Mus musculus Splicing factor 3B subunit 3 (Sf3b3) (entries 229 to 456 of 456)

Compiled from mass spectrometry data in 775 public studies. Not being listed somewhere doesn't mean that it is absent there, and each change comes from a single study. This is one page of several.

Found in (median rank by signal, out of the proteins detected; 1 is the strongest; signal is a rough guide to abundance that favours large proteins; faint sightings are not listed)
* bone marrow stromal cells: no. 420 of 800 (1 study)
* mast cells: no. 1200 of 6600 (1 study)
* thoracic aorta: no. 1300 of 7900 (1 study)
* pancreatic islets: no. 1100 of 5700 (6 studies, 440 to 1300)
* RIL-175 cells: no. 660 of 1900 (1 study)
* Pfa1 embryonic fibroblasts: no. 670 of 1900 (1 study)
* dorsal root ganglion: no. 1400 of 7900 (3 studies, 750 to 1400)
* cortical projection neurons: no. 580 of 1400 (1 study)
* kidney: no. 1100 of 5200 (23 studies, middle half 840 to 1600)
* LSK hematopoietic stem and progenitor cells: no. 600 of 1500 (1 study)
* TtT/GF cells: no. 690 of 2000 (1 study)
* primary neurons: no. 1500 of 9200 (1 study)
* immortalized macrophages: no. 910 of 3400 (2 studies, 630 to 1200)
* morula: no. 770 of 2400 (4 studies, 580 to 1100)
* colon: no. 900 of 3300 (12 studies, middle half 760 to 1100)
* mixed forebrain culture: no. 900 of 3300 (1 study)
* heart left ventricle: no. 1100 of 5000 (3 studies, 850 to 1300)
* cerebellum: no. 1100 of 4500 (10 studies, middle half 860 to 1300)
* kidney abscess (Mus musculus with Staphylococcus aureus): no. 760 of 2100 (1 study)
* C2C12 myotubes: no. 1000 of 3700 (4 studies, 660 to 2100)
* abscess interface (Mus musculus with Staphylococcus aureus): no. 780 of 2200 (1 study)
* cecum: no. 1100 of 4200 (1 study)
* Hepa 1-6 cells: no. 1300 of 6100 (2 studies, 660 to 2000)
* 3T3-L1 adipocytes: no. 940 of 3000 (1 study)
* MPC3 cells: no. 870 of 2500 (1 study)
* gonadal adipose tissue: no. 1400 of 6400 (1 study)
* circle of Willis: no. 1100 of 4000 (1 study)
* C2C12 myoblasts: no. 730 of 1700 (1 study)
* cochlea: no. 640 of 1300 (1 study)
* Hoxb8-derived macrophages: no. 1300 of 5100 (2 studies, 1100 to 1500)
* subcutaneous white adipose tissue: no. 1400 of 6100 (3 studies, 1300 to 2500)
* calvarial osteoblasts: no. 1300 of 4800 (1 study)
* skin: no. 960 of 2600 (4 studies, 710 to 1000)
* late 1-cell embryo: no. 1400 of 5200 (2 studies, 1100 to 1700)
* late 2-cell embryo: no. 1400 of 5200 (2 studies, 1100 to 1700)
* cerebral cortex: no. 1400 of 5000 (13 studies, middle half 790 to 1800)
* medial prefrontal cortex: no. 960 of 2400 (1 study)
* pancreas: no. 1600 of 7000 (3 studies, 1600 to 1800)
* MII oocytes: no. 1400 of 5200 (3 studies, 1000 to 1600)
* pulmonary artery smooth muscle cells: no. 940 of 2200 (1 study)
* 4-cell embryo: no. 1100 of 3100 (2 studies, 700 to 1500)
* hippocampal CA pyramidal cell layer: no. 1200 of 3800 (1 study)
* brain: no. 1400 of 5100 (41 studies, middle half 1000 to 1700)
* adipose tissue: no. 1600 of 6500 (1 study)
* liver: no. 1400 of 4800 (83 studies, middle half 1200 to 1700)
* nucleus accumbens: no. 1500 of 5400 (1 study)
* tibialis anterior muscle: no. 1100 of 3000 (1 study)
* gonadal white adipocytes: no. 1800 of 7600 (1 study)
* cardiomyocytes: no. 1600 of 5800 (2 studies, 1400 to 1800)
* epididymal white adipose tissue: no. 1600 of 5500 (4 studies, 1100 to 1900)
* GT1-7 cells: no. 1300 of 3700 (1 study)
* cortico-hippocampal neurons: no. 1300 of 3800 (1 study)
* heart infarct border zone: no. 1200 of 2900 (1 study)
* liver-recruited macrophages: no. 1500 of 4600 (1 study)
* small mesenteric artery: no. 720 of 1100 (1 study)
* kidney (Mus musculus with Mouse kidney parvovirus): no. 1000 of 2100 (1 study)
* oocytes: no. 1000 of 2000 (7 studies, 230 to 1300)
* tendon: no. 1200 of 3000 (2 studies, 440 to 2000)
* muscle: no. 1400 of 3500 (2 studies, 720 to 2000)
* aortic root: no. 1200 of 2400 (1 study)
* skeletal muscle: no. 1400 of 3700 (8 studies, middle half 1300 to 1600)
* midbrain: no. 1700 of 5100 (1 study)
* hippocampus: no. 1600 of 4400 (34 studies, middle half 1400 to 1900)
* trachea: no. 850 of 1300 (1 study)
* kidney tubules: no. 1900 of 6100 (2 studies, 1700 to 2000)
* heart: no. 1600 of 4200 (23 studies, middle half 1100 to 1900)
* brainstem: no. 1700 of 5000 (2 studies, 1500 to 1900)
* sperm: no. 1600 of 4600 (2 studies, 1300 to 2000)
* striatum: no. 1800 of 5400 (8 studies, middle half 1400 to 2300)
* hypothalamus: no. 1900 of 6200 (6 studies, 1200 to 2500)
* 8-cell embryo: no. 1200 of 2400 (3 studies, 690 to 1300)
* kidney cortex: no. 1000 of 1800 (1 study)
* sciatic nerve: no. 1800 of 5500 (6 studies, 520 to 2300)
* reticulocytes: no. 1300 of 2500 (1 study)
* subcutaneous adipose tissue: no. 2000 of 6200 (2 studies, 1900 to 2100)
* cortex: no. 1700 of 4200 (1 study)
* quadriceps muscle: no. 1700 of 4200 (2 studies, 1500 to 1800)
* bone marrow-derived macrophages (Mus musculus with Mycobacterium avium): no. 1200 of 2100 (1 study)
* aorta: no. 1700 of 4000 (4 studies, 460 to 2000)
* brown adipose tissue: no. 1800 of 4600 (9 studies, middle half 1500 to 2000)
* cecal submucosal edema: no. 1200 of 2100 (1 study)
* right atrium: no. 2000 of 5500 (2 studies, 1900 to 2200)
* left atrium: no. 2000 of 5300 (2 studies, 1800 to 2100)
* gastrocnemius muscle: no. 1700 of 4000 (2 studies, 1600 to 1800)
* hippocampal slice culture: no. 1200 of 1800 (1 study)
* visceral adipose tissue: no. 2200 of 6300 (2 studies, 2000 to 2500)
* corpus callosum: no. 2000 of 5100 (2 studies, 1300 to 2700)
* superior mesenteric artery: no. 1400 of 2400 (1 study)
* olfactory bulb: no. 1800 of 3600 (3 studies, 610 to 2000)
* prostate: no. 1700 of 3100 (2 studies, 1600 to 1700)
* intestinal crypts: no. 1900 of 3800 (2 studies, 990 to 2800)
* spinal cord: no. 1800 of 3400 (4 studies, 1400 to 3200)
* oocytes and preimplantation embryos: no. 1600 of 2600 (1 study)
* saliva: no. 1600 of 2700 (1 study)
* dentate gyrus: no. 1900 of 3800 (2 studies, 1700 to 2200)
* soleus muscle: no. 2200 of 4900 (4 studies, 1400 to 2600)
* 1-cell embryo: no. 1600 of 2500 (1 study)
* ventral tegmental area: no. 1900 of 3200 (1 study)
* peripheral nerve: no. 1800 of 2900 (1 study)
* frontal cortex: no. 2500 of 5400 (2 studies, 2400 to 2600)
* primary hepatocytes: no. 2400 of 4900 (2 studies, 1700 to 3100)
* cultured hippocampal neurons: no. 2300 of 4400 (1 study)
* muscle-tendon junction: no. 2100 of 3400 (1 study)
* right ventricle: no. 2600 of 4900 (3 studies, 2400 to 2700)
* left ventricle: no. 2700 of 4900 (4 studies, 1800 to 2900)

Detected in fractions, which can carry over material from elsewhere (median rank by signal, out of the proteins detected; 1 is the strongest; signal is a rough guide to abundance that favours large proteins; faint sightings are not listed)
* embryonic fibroblasts, chromatin gradient fraction 2: no. 16 of 1900 (1 study)
* liver, pericentric heterochromatin: no. 27 of 2100 (1 study)
* liver, nucleus: no. 31 of 2800 (1 study)
* brain, nucleus: no. 53 of 3100 (1 study)
* forebrain excitatory neurons, nucleus: no. 47 of 2100 (1 study)
* embryonic stem cells, nuclear extract: no. 58 of 3200 (2 studies, 45 to 72)
* brain, pericentric heterochromatin: no. 66 of 2800 (1 study)
* C2C12 cells, nucleus: no. 120 of 5800 (1 study)
* splenic dendritic cells, plasma membrane: no. 69 of 1400 (1 study)
* pancreas, soluble fraction: no. 140 of 4000 (1 study)
* retina outer nuclear layer, outer nuclear layer: no. 140 of 3200 (1 study)
* early differentiated embryonic stem cells, chromatin: no. 170 of 4200 (1 study)
* pluripotent stem cells, chromatin: no. 200 of 5600 (1 study)
* epiblast stem cells, chromatin: no. 170 of 4000 (1 study)
* embryonic stem cells, nucleus: no. 180 of 4200 (3 studies, 160 to 370)
* SCLC cells, extracellular vesicles: no. 140 of 2300 (1 study)
* pachytene/diplotene/diakinesis spermatocytes, chromatin: no. 140 of 2000 (1 study)
* brain endothelial cells, extracellular vesicles: no. 250 of 4900 (1 study)
* embryonic stem cells, chromatin: no. 210 of 3400 (6 studies, 100 to 460)
* leptotene/zygotene spermatocytes, chromatin: no. 150 of 1700 (1 study)
* cortical cultures, culture medium (Mus musculus with Human alphaherpesvirus 1): no. 190 of 2600 (1 study)
* cortical cultures, culture medium: no. 210 of 2500 (1 study)
* retina, membranes: no. 290 of 4200 (1 study)
* J774 macrophages, light membranes: no. 270 of 3100 (1 study)
* mesothelial cells, membranes: no. 400 of 6000 (1 study)
* primary neurons, culture medium: no. 120 of 470 (1 study)
* hepatic stellate cells, membranes: no. 340 of 3900 (1 study)
* MH-S cells, extracellular vesicles: no. 360 of 4300 (1 study)
* embryonic stem cells, cytosol: no. 330 of 3300 (1 study)
* primary hepatocytes, culture medium: no. 330 of 2900 (1 study)
* small intestinal epithelial cells, membranes: no. 510 of 6400 (1 study)
* stem cells, chromatin: no. 430 of 4300 (1 study)
* bone marrow neutrophils, neutrophil extracellular traps (Mus musculus with SFTS virus): no. 430 of 4200 (1 study)
* bone marrow, cytoplasm: no. 600 of 7300 (1 study)
* bone marrow neutrophils, neutrophil extracellular traps: no. 510 of 4600 (1 study)
* pancreatic cancer cells, culture medium: no. 400 of 2800 (1 study)
* bone marrow c-Kit+ cells, culture medium: no. 250 of 1000 (1 study)
* neocortex, 80S ribosomes: no. 360 of 2200 (1 study)
* splenic dendritic cells, intracellular compartment: no. 330 of 1500 (1 study)
* spinal cord, insoluble fraction: no. 540 of 3800 (1 study)
* 8661 pancreatic cancer cells, culture medium: no. 460 of 2600 (1 study)
* mesothelial cells, cytosol: no. 590 of 4200 (1 study)
* cerebral cortex, synaptic fraction: no. 370 of 1700 (1 study)
* bone marrow, membranes: no. 880 of 8500 (1 study)
* T-cell blasts, exosomes: no. 580 of 3500 (1 study)
* RAW264.7 cells, phagosomes: no. 530 of 2800 (1 study)
* neocortex, polysomes: no. 440 of 2000 (1 study)
* lung, extracellular vesicles: no. 620 of 3600 (1 study)
* testis, 80S ribosomes: no. 390 of 1400 (1 study)
* iKras PDAC cells, OOPS organic phase: no. 570 of 2800 (1 study)
* small intestinal epithelial cells, cytosol: no. 790 of 4900 (1 study)
* cerebral cortex, synaptoneurosomes: no. 1100 of 8600 (1 study)
* cancer-associated fibroblasts, culture medium: no. 710 of 3400 (1 study)
* T-cell blasts, T-cell immunological synaptosomes: no. 700 of 3300 (1 study)
* embryonic stem cells, mitotic chromosomes: no. 690 of 3100 (1 study)
* brain endothelial cells, culture medium: no. 560 of 2000 (1 study)
* retina photoreceptor segments, photoreceptor segments: no. 700 of 3000 (1 study)
* hepatic stellate cells, cytosol: no. 720 of 3100 (1 study)
* 9091 pancreatic cancer cells, culture medium: no. 700 of 2700 (1 study)
* gonadal white adipocytes, culture medium: no. 1100 of 6900 (1 study)
* astrocytes, culture medium: no. 820 of 3400 (1 study)
* brain microvessels, microvascular fragments: no. 1400 of 9100 (1 study)
* heart, membranes: no. 1000 of 4900 (1 study)
* lung, nuclear extract: no. 1400 of 7400 (1 study)
* liver, nuclear extract: no. 1300 of 6500 (1 study)
* gastrocnemius muscle, soluble fraction: no. 1100 of 4300 (1 study)
* liver, post-nuclear supernatant: no. 1000 of 3800 (1 study)
* embryonic fibroblasts, membranes: no. 1000 of 3700 (1 study)
* heart left ventricle, soluble fraction: no. 1100 of 3800 (1 study)
* brown adipose tissue, mitochondria: no. 1200 of 4300 (1 study)
* cortical neuron soma, soma: no. 1400 of 5800 (1 study)
* hippocampus, cytosol: no. 1900 of 7800 (1 study)
* liver, cytoplasm: no. 1800 of 6600 (1 study)
* cerebral cortex, cytosol: no. 2100 of 8200 (1 study)
* C2C12 cells, cytoplasm: no. 1900 of 6900 (1 study)

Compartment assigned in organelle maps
* nucleus: liver, RAW264.7 cells
* nucleus, non-chromatin: E14TG2a cells

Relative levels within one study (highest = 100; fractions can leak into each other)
* blastocyst 100, morula 22, 8-cell embryo 8, germinal vesicle oocytes 7, down to 2-cell embryo 4
* right atrium 100, left atrium 94, right ventricle 48, left ventricle 29
* thymus 100, spleen 88, lung 34, kidney 2
* blastocyst 100, morula 72, 8-cell embryo 53, MII oocytes 45, down to late 2-cell embryo 36
* liver pericentric heterochromatin 100, liver nucleus 73, brain nucleus 41, brain pericentric heterochromatin 39
* microglia 100, cultured microglia 37, BV-2 cells 36
* bone marrow 100, large intestine 90, small intestine 86, spleen 77, down to skeletal muscle 41
* paw skin 100, dorsal root ganglion 51, dorsal spinal cord 38, sciatic nerve 30
* fractions of neural stem cells: nucleus 100, cytosol 31, whole 28
* cerebellum 100, olfactory bulb 74, septum 60, striatum 57, down to frontal cortex 45
* fractions of 4T1 cells: 2800 g pellet 100, small extracellular vesicles 98, large extracellular vesicles 78, blebbisomes 63, down to motile vesicles 21

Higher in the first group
* trametinib plus nintedanib (7 days) vs untreated, in secreted proteins in concentrated culture supernatant of mouse 9091 pancreatic cancer cells: 1.5× (n=3)
* blastocyst vs full-grown oocyte, in blastocysts from C57BL/6J female x PWK/PhJ male mice, cultured in vitro from 8-cell embryos vs full-grown oocytes of C57BL/6J female mice: 3.4× (n=2)
* sorafenib vs DMSO, in C2C12 mouse myotubes: 1.5× (n=3)
* unilateral ureteral obstruction vs sham operation, in kidney of adult mice: 4× (n=5)
* Pkd1nl/nl vs wild type, in extracted fraction of kidneys from mice: 2.8× (n=4)
* Apc/Smad4 intestinal cancer cachexia vs wild-type littermates, females, in liver of C57BL/6N-background mice: 1.3× (n=2)
* MYC-driven hepatocellular carcinoma (MYC on) vs normal liver (MYC off), in liver of LAP-tTA/tetO-MYC mice: 6.2× (n=9)

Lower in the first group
* 4 weeks vs 1 week of age, in brain of C57BL/6J mice: 1.5× (n=9)
* high-fat diet-induced obesity vs chow-fed control, in inguinal white adipose tissue of adult male C57BL/6J mice: 1.8× (n=5)
* 4 weeks vs 1 week of age, in kidney of C57BL/6J mice: 1.8× (n=10)
* day 21 vs day 7 of osteogenic differentiation, in matrix vesicles isolated from extracellular matrix of MC3T3-E1 mouse osteoblast cultures: 1.7× (n=3)
* valinomycin with oleic acid vs valinomycin alone, in mouse NIH-3T3 fibroblasts: 1.5× (n=3)
* postnatal day 5 vs day 2, in oocytes isolated from mouse ovaries: 1.7× (n=6)
* cold (5 °C) vs thermoneutral (30 °C), 3 weeks, in subcutaneous white adipose tissue of male C57BL/6J mice: 1.5× (n=5)

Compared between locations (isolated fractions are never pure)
* MoVes vs small EVs, in extracellular vesicles from mouse 4T1 breast cancer cells: 4.1× lower (n=3)
* MoVes vs large EVs, in extracellular vesicles from mouse 4T1 breast cancer cells: 4.2× lower (n=3)
* brain capillary fraction vs whole brain lysate, in Mus musculus: 2.7× higher (n=4)
* isolated brain endothelial cells vs full brain tissue, in Mus musculus: 3.7× higher (n=4)
* cerebellum vs frontal cortex, in Mus musculus: 2× higher (n=8)
* dentate gyrus granule cells vs CA pyramidal cells, in Mus musculus: 2.3× higher (n=2)
* kidney vs liver, ZT4, in Mus musculus nuclear extract: 2× lower (n=3)
* kidney vs liver, ZT7, in Mus musculus nuclear extract: 1.7× lower (n=3)
* left atrium vs left ventricle, in heart tissue of mice: 3.2× higher (n=3)
* lung vs kidney, in Mus musculus: 13× higher (n=3)
* lung vs liver, ZT7, in Mus musculus nuclear extract: 1.7× lower (n=3)
* nucleus vs whole cell input, in mouse neural stem cells: 3.6× higher (n=4)
* nucleus vs cytosol, in mouse neural stem cells: 3.2× higher (n=4)
* outer nuclear layer vs photoreceptor segments, in control mice, in Mus musculus: 6.9× higher (n=6)
* right atrium vs right ventricle, in heart tissue of mice: 2× higher (n=3)
* epithelial cell-enriched fraction vs whole jejunum tissue, in Mus musculus: 1.5× higher (n=9)
* TIS vs parental cell lysate, in Mus musculus T-cell blasts: 3.3× lower (n=3)
* exosomes vs parental cell lysate, in Mus musculus T-cell blasts: 3.9× lower (n=3)
* TIS vs parental cell lysate, in Mus musculus T-cell blasts: 2.6× lower (n=3)
* exosomes vs parental cell lysate, in Mus musculus T-cell blasts: 2.1× lower (n=3)

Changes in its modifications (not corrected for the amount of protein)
* Y1167 phosphotyrosine (Q921M3): Fgfr2 lacking exon 18 vs full-length Fgfr2, in mouse NMuMG mammary epithelial cells stably expressing the indicated construct: 1.7× higher (n=3)